Phosphatidylserine and phosphatidylinositol species in E11.5 mouse embryonic cortex (Mboat7 heterozygous)

Cerebral cortices were dissected from E11.5 mouse embryos carrying one working copy of Mboat7. In the study these heterozygotes serve as littermate controls for Mboat7 knockouts. MBOAT7 (LPLAT11) is an acyltransferase that puts arachidonic acid onto lysophosphatidylinositol, and losing it causes microcephaly. The lipids were measured with a targeted panel of selected phosphatidylserine (PS) and phosphatidylinositol (PI) species.

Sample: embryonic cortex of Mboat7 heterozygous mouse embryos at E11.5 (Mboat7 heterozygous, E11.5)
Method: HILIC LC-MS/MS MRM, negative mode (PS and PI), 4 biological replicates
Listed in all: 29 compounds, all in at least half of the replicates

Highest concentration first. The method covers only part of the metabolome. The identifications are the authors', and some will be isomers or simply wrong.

Rank	Molecule
1	PS 36:1
2	PS 40:6
3	PS 34:1
4	PS 36:2
5	PS 38:4
6	PS 40:4
7	PS 40:5
8	PS 38:3
9	PI 38:4
10	PS 34:0
11	PS 42:5
12	PS 36:0
13	PS 40:3
14	PI 38:5
15	PI 38:3
16	PI 36:4
17	PI 36:2
18	PI 40:5
19	PI 36:3
20	PI 34:1
21	PI 34:2
22	PI 40:4
23	PI 40:6
24	PI 36:1
25	PI 38:2
26	PI 38:6
27	PI 40:3
28	PI 40:7
29	PI 34:0

At this early stage, PS species with oleate-like (36:1, 34:1) and docosahexaenoate-like (40:6) chains lead the panel. Among the PI species, the arachidonate-containing PI 38:4 is the most abundant, as expected when MBOAT7 is active. Only a chosen set of PS and PI species was monitored, so this is not a complete lipid profile.